# sbp1 (Ran-specific GTPase-activating protein 1) in Schizosaccharomyces pombe

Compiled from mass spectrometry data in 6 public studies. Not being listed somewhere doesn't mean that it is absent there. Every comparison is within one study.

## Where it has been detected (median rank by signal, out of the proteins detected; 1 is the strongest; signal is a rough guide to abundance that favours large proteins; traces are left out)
  cultured cells | #270 of 1800 (4 studies, 120 to 440)

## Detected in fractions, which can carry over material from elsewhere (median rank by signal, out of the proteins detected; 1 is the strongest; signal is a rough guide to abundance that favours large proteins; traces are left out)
  cultured cells, culture medium | #63 of 2800 (1 study)

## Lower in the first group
  Schizosaccharomyces pombe whole-cell lysates | phosphate-free medium for 8 h vs before starvation | 1.7x
  Schizosaccharomyces pombe whole-cell lysates | phosphate-free medium for 12 h vs before starvation | 2.1x
  Schizosaccharomyces pombe whole-cell lysates | phosphate-free medium for 24 h vs before starvation | 2.9x
  culture medium of Schizosaccharomyces pombe cells grown in defined synthetic medium for 12 h | phosphate starvation for 12 h vs phosphate-replete medium | 1.7x (n=3)